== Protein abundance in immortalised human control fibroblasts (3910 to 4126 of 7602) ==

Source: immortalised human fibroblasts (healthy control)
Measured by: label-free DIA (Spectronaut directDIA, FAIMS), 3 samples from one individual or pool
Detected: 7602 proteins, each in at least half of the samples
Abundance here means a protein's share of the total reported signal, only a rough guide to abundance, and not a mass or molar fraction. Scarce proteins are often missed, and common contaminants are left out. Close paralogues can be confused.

Rank,Gene,Protein name,Abundance (ppm),Found in
3910,S100A16,Protein S100-A16,16,3/3
3911,CLEC11A,C-type lectin domain family 11 member A,16,3/3
3912,UPF2,Regulator of nonsense transcripts 2,16,3/3
3913,ABCB8,Mitochondrial potassium channel ATP-binding subunit,16,3/3
3914,NDUFAF1,"Complex I intermediate-associated protein 30, mitochondrial",16,3/3
3915,NDRG3,Protein NDRG3,16,3/3
3916,PCDHGC3,Protocadherin gamma-C3,16,3/3
3917,ZMYM3,Zinc finger MYM-type protein 3,16,3/3
3918,NME4,"Nucleoside diphosphate kinase, mitochondrial",16,3/3
3919,FZD7,Frizzled-7,16,3/3
3920,USP22,Ubiquitin carboxyl-terminal hydrolase 22,16,3/3
3921,ARHGEF40,Rho guanine nucleotide exchange factor 40,16,3/3
3922,RANBP6,Ran-binding protein 6,16,3/3
3923,RTF2,Replication termination factor 2,16,3/3
3924,CARD19,Caspase recruitment domain-containing protein 19,16,3/3
3925,SASH1,SAM and SH3 domain-containing protein 1,16,3/3
3926,BRD1,Bromodomain-containing protein 1,16,3/3
3927,ZPR1,Zinc finger protein ZPR1,16,3/3
3928,GFM2,"Ribosome-releasing factor 2, mitochondrial",16,3/3
3929,RTCA,RNA 3'-terminal phosphate cyclase,16,3/3
3930,PLEKHO2,Pleckstrin homology domain-containing family O member 2,16,3/3
3931,B3GAT3,Galactosylgalactosylxylosylprotein 3-beta-glucuronosyltransferase 3,16,3/3
3932,CHCHD5,Coiled-coil-helix-coiled-coil-helix domain-containing protein 5,16,3/3
3933,MTIF2,"Translation initiation factor IF-2, mitochondrial",16,3/3
3934,XPO4,Exportin-4,16,3/3
3935,TAF6,Transcription initiation factor TFIID subunit 6,16,3/3
3936,USP4,Ubiquitin carboxyl-terminal hydrolase 4,16,3/3
3937,FAM20B,Glycosaminoglycan xylosylkinase,16,3/3
3938,AGFG1,Arf-GAP domain and FG repeat-containing protein 1,16,3/3
3939,LRRC8E,Volume-regulated anion channel subunit LRRC8E,16,3/3
3940,PPHLN1,Periphilin-1,16,3/3
3941,TUBA4A,Tubulin alpha-4A chain,16,3/3
3942,UBR7,Putative E3 ubiquitin-protein ligase UBR7,16,3/3
3943,TRIM33,E3 ubiquitin-protein ligase TRIM33,16,3/3
3944,C8orf33,UPF0488 protein C8orf33,16,3/3
3945,GABPA,GA-binding protein alpha chain,16,3/3
3946,HACL1,2-hydroxyacyl-CoA lyase 1,16,3/3
3947,RUNX1,Runt-related transcription factor 1,16,3/3
3948,ZWINT,Outer kinetochore KNL1 complex subunit ZWINT,16,3/3
3949,USF2,Upstream stimulatory factor 2,16,3/3
3950,CHPF2,Chondroitin sulfate glucuronyltransferase,16,3/3
3951,NF1,Neurofibromin,16,3/3
3952,NOA1,Nitric oxide-associated protein 1,16,3/3
3953,FAM177A1,Protein FAM177A1,16,3/3
3954,POLA1,DNA polymerase alpha catalytic subunit,16,3/3
3955,WDR55,WD repeat-containing protein 55,16,3/3
3956,COX15,Heme A synthase COX15,16,3/3
3957,FADD,FAS-associated death domain protein,16,3/3
3958,ARPP19,cAMP-regulated phosphoprotein 19,16,3/3
3959,TTC4,Tetratricopeptide repeat protein 4,16,3/3
3960,HMGCL,"Hydroxymethylglutaryl-CoA lyase, mitochondrial",16,3/3
3961,SLC41A3,Solute carrier family 41 member 3,16,3/3
3962,ATRN,Attractin,16,3/3
3963,TCF12,Transcription factor 12,16,3/3
3964,ZNF512B,Zinc finger protein 512B,16,3/3
3965,PI4K2B,Phosphatidylinositol 4-kinase type 2-beta,16,3/3
3966,RECK,Reversion-inducing cysteine-rich protein with Kazal motifs,16,3/3
3967,DVL2,Segment polarity protein dishevelled homolog DVL-2,16,3/3
3968,FCHO2,F-BAR domain only protein 2,16,3/3
3969,GMEB1,Glucocorticoid modulatory element-binding protein 1,16,3/3
3970,TMEM259,Membralin,16,3/3
3971,MB21D2,Nucleotidyltransferase MB21D2,16,3/3
3972,ITPA,Inosine triphosphate pyrophosphatase,16,3/3
3973,NSMCE2,E3 SUMO-protein ligase NSE2,16,3/3
3974,NAA20,N-alpha-acetyltransferase 20,16,3/3
3975,C11orf98,Uncharacterized protein C11orf98,16,3/3
3976,SMIM12,Small integral membrane protein 12,16,3/3
3977,CHD2,Chromodomain-helicase-DNA-binding protein 2,16,3/3
3978,ITM2B,Integral membrane protein 2B,16,3/3
3979,GPATCH11,G patch domain-containing protein 11,16,3/3
3980,PHLDB1,Pleckstrin homology-like domain family B member 1,16,3/3
3981,ABI3BP,Target of Nesh-SH3,16,3/3
3982,RWDD4,RWD domain-containing protein 4,16,3/3
3983,PRRC2B,Protein PRRC2B,16,3/3
3984,MAN1A1,"Mannosyl-oligosaccharide 1,2-alpha-mannosidase IA",16,3/3
3985,HGH1,Protein HGH1 homolog,16,3/3
3986,HPF1,Histone PARylation factor 1,16,3/3
3987,NFYA,Nuclear transcription factor Y subunit alpha,16,3/3
3988,RPRD1A,Regulation of nuclear pre-mRNA domain-containing protein 1A,16,3/3
3989,EAF1,ELL-associated factor 1,16,3/3
3990,UBE2S,Ubiquitin-conjugating enzyme E2 S,16,3/3
3991,HAS2,Hyaluronan synthase 2,16,3/3
3992,STRN3,Striatin-3,16,3/3
3993,CNNM3,Metal transporter CNNM3,16,3/3
3994,ARMC10,Armadillo repeat-containing protein 10,16,3/3
3995,MRPL16,Large ribosomal subunit protein uL16m,16,3/3
3996,CCDC71,Coiled-coil domain-containing protein 71,16,3/3
3997,STIM2,Stromal interaction molecule 2,16,3/3
3998,TSPAN4,Tetraspanin-4,16,3/3
3999,S100A4,Protein S100-A4,16,3/3
4000,VPS11,Vacuolar protein sorting-associated protein 11 homolog,16,3/3
4001,MCAT,"Malonyl-CoA-acyl carrier protein transacylase, mitochondrial",16,3/3
4002,FBXO11,F-box only protein 11,16,3/3
4003,CDC42BPA,Serine/threonine-protein kinase MRCK alpha,16,3/3
4004,HSP90AA4P,Putative heat shock protein HSP 90-alpha A4,16,3/3
4005,SMAD4,Mothers against decapentaplegic homolog 4,16,3/3
4006,SAAL1,Protein SAAL1,16,3/3
4007,ANKRD13A,Ankyrin repeat domain-containing protein 13A,16,3/3
4008,FKBP7,Peptidyl-prolyl cis-trans isomerase FKBP7,16,3/3
4009,STAT6,Signal transducer and activator of transcription 6,15,3/3
4010,RNF169,E3 ubiquitin-protein ligase RNF169,15,3/3
4011,ORC2,Origin recognition complex subunit 2,15,3/3
4012,PYCR3,Pyrroline-5-carboxylate reductase 3,15,3/3
4013,AMOT,Angiomotin,15,3/3
4014,MNAT1,CDK-activating kinase assembly factor MAT1,15,3/3
4015,ATG7,Ubiquitin-like modifier-activating enzyme ATG7,15,3/3
4016,TMEM223,Transmembrane protein 223,15,3/3
4017,KIF15,Kinesin-like protein KIF15,15,3/3
4018,AGL,Glycogen debranching enzyme,15,3/3
4019,JAM3,Junctional adhesion molecule C,15,3/3
4020,CCS,Copper chaperone for superoxide dismutase,15,3/3
4021,TACC3,Transforming acidic coiled-coil-containing protein 3,15,3/3
4022,NDRG1,Protein NDRG1,15,3/3
4023,FAT1,Protocadherin Fat 1,15,3/3
4024,SLC6A6,Sodium- and chloride-dependent taurine transporter,15,3/3
4025,ZNF384,Zinc finger protein 384,15,3/3
4026,NHLRC2,NHL repeat-containing protein 2,15,3/3
4027,CLSPN,Claspin,15,3/3
4028,VAC14,Protein VAC14 homolog,15,3/3
4029,GALNT3,Polypeptide N-acetylgalactosaminyltransferase 3,15,3/3
4030,PDCL,Phosducin-like protein,15,3/3
4031,SELENON,Selenoprotein N,15,3/3
4032,ELOA,Elongin-A,15,3/3
4033,MTFR1,Mitochondrial fission regulator 1,15,3/3
4034,CREB3L1,Cyclic AMP-responsive element-binding protein 3-like protein 1,15,3/3
4035,NCBP2AS2,Protein NCBP2AS2,15,2/3
4036,UQCC2,Ubiquinol-cytochrome c reductase complex assembly factor 2,15,3/3
4037,INTS8,Integrator complex subunit 8,15,3/3
4038,RWDD1,RWD domain-containing protein 1,15,3/3
4039,COL11A1,Collagen alpha-1(XI) chain,15,3/3
4040,PTPMT1,Phosphatidylglycerophosphatase and protein-tyrosine phosphatase 1,15,3/3
4041,PTK2,Focal adhesion kinase 1,15,3/3
4042,MCUB,"Calcium uniporter regulatory subunit MCUb, mitochondrial",15,3/3
4043,HSPA4L,Heat shock 70 kDa protein 4L,15,3/3
4044,TAPBPL,Tapasin-related protein,15,3/3
4045,SLC30A7,Zinc transporter 7,15,3/3
4046,RABL6,Rab-like protein 6,15,3/3
4047,NUDT3,Diphosphoinositol polyphosphate phosphohydrolase 1,15,3/3
4048,SYNM,Synemin,15,3/3
4049,GALNS,N-acetylgalactosamine-6-sulfatase,15,3/3
4050,SV2A,Synaptic vesicle glycoprotein 2A,15,3/3
4051,PIP4P2,"Type 2 phosphatidylinositol 4,5-bisphosphate 4-phosphatase",15,3/3
4052,NR2C2,Nuclear receptor subfamily 2 group C member 2,15,3/3
4053,GOLPH3L,Golgi phosphoprotein 3-like,15,3/3
4054,STAM,Signal transducing adapter molecule 1,15,3/3
4055,DPM3,Dolichol-phosphate mannosyltransferase subunit 3,15,3/3
4056,IRF2BP2,Interferon regulatory factor 2-binding protein 2,15,3/3
4057,RINT1,RAD50-interacting protein 1,15,3/3
4058,TBC1D13,TBC1 domain family member 13,15,3/3
4059,SNX8,Sorting nexin-8,15,3/3
4060,CKS2,Cyclin-dependent kinases regulatory subunit 2,15,3/3
4061,ARAF,Serine/threonine-protein kinase A-Raf,15,3/3
4062,MRPL20,Large ribosomal subunit protein bL20m,15,3/3
4063,TBC1D10A,TBC1 domain family member 10A,15,3/3
4064,GAS6,Growth arrest-specific protein 6,15,3/3
4065,TUBGCP4,Gamma-tubulin complex component 4,15,3/3
4066,TMEM65,Transmembrane protein 65,15,3/3
4067,BET1,BET1 homolog,15,3/3
4068,PARL,"Presenilin-associated rhomboid-like protein, mitochondrial",15,3/3
4069,SRGAP2,SLIT-ROBO Rho GTPase-activating protein 2,15,3/3
4070,DIS3L2,DIS3-like exonuclease 2,15,3/3
4071,DPF3,Zinc finger protein DPF3,15,3/3
4072,MIS18A,Protein Mis18-alpha,15,3/3
4073,PTPRK,Receptor-type tyrosine-protein phosphatase kappa,15,3/3
4074,SPC25,Kinetochore protein Spc25,15,3/3
4075,MTERF3,"Transcription termination factor 3, mitochondrial",15,3/3
4076,RASAL2,Ras GTPase-activating protein nGAP,15,3/3
4077,MFSD1,Lysosomal dipeptide transporter MFSD1,15,3/3
4078,TMEM237,Transmembrane protein 237,15,3/3
4079,GPR107,Protein GPR107,15,3/3
4080,SEC24B,Protein transport protein Sec24B,15,3/3
4081,LZIC,Protein LZIC,15,3/3
4082,BMPR2,Bone morphogenetic protein receptor type-2,15,3/3
4083,METTL9,Protein-L-histidine N-pros-methyltransferase,15,3/3
4084,UBAC2,Ubiquitin-associated domain-containing protein 2,15,3/3
4085,RIGI,Antiviral innate immune response receptor RIG-I,15,3/3
4086,DNAJC19,Mitochondrial import inner membrane translocase subunit TIM14,15,3/3
4087,RXRB,Retinoic acid receptor RXR-beta,15,3/3
4088,TBCC,Tubulin-specific chaperone C,15,3/3
4089,NSUN4,5-cytosine rRNA methyltransferase NSUN4,15,3/3
4090,TAPT1,Transmembrane anterior posterior transformation protein 1 homolog,15,3/3
4091,TUBGCP3,Gamma-tubulin complex component 3,15,3/3
4092,IGSF8,Immunoglobulin superfamily member 8,15,3/3
4093,TSR2,Pre-rRNA-processing protein TSR2 homolog,15,3/3
4094,NUMBL,Numb-like protein,15,3/3
4095,RTN4IP1,"NAD(P)H oxidoreductase RTN4IP1, mitochondrial",15,3/3
4096,CCDC93,Coiled-coil domain-containing protein 93,15,3/3
4097,MRPL57,Large ribosomal subunit protein mL63,15,3/3
4098,ACTR8,Actin-related protein 8,15,3/3
4099,SEC11C,Signal peptidase complex catalytic subunit SEC11C,15,3/3
4100,NDUFAF7,"Protein arginine methyltransferase NDUFAF7, mitochondrial",15,3/3
4101,UBXN6,UBX domain-containing protein 6,15,3/3
4102,TRIM4,E3 ubiquitin-protein ligase TRIM4,15,3/3
4103,IGBP1,Immunoglobulin-binding protein 1,15,3/3
4104,HTRA1,Serine protease HTRA1,15,3/3
4105,HOMER3,Homer protein homolog 3,15,3/3
4106,XXYLT1,Xyloside xylosyltransferase 1,15,3/3
4107,RNF167,E3 ubiquitin-protein ligase RNF167,15,3/3
4108,OSBPL5,Oxysterol-binding protein-related protein 5,15,3/3
4109,MYO5A,Unconventional myosin-Va,15,3/3
4110,VMA22,Vacuolar ATPase assembly protein VMA22,15,3/3
4111,SHMT1,"Serine hydroxymethyltransferase, cytosolic",15,3/3
4112,DUSP14,Dual specificity protein phosphatase 14,15,3/3
4113,SLC38A10,Solute carrier family 38 member 10,15,3/3
4114,VPS18,Vacuolar protein sorting-associated protein 18 homolog,15,3/3
4115,ST7,Suppressor of tumorigenicity 7 protein,15,3/3
4116,TTI1,TELO2-interacting protein 1 homolog,15,3/3
4117,TMUB2,Transmembrane and ubiquitin-like domain-containing protein 2,15,3/3
4118,BDH2,Dehydrogenase/reductase SDR family member 6,15,3/3
4119,GJA1,Gap junction alpha-1 protein,15,3/3
4120,CENPT,Centromere protein T,15,3/3
4121,PGS1,"CDP-diacylglycerol--glycerol-3-phosphate 3-phosphatidyltransferase, mitochondrial",15,3/3
4122,ADAM17,Disintegrin and metalloproteinase domain-containing protein 17,14,3/3
4123,OSBPL3,Oxysterol-binding protein-related protein 3,14,3/3
4124,ZBTB7A,Zinc finger and BTB domain-containing protein 7A,14,3/3
4125,CENPU,Centromere protein U,14,3/3
4126,SETD2,Histone-lysine N-methyltransferase SETD2,14,3/3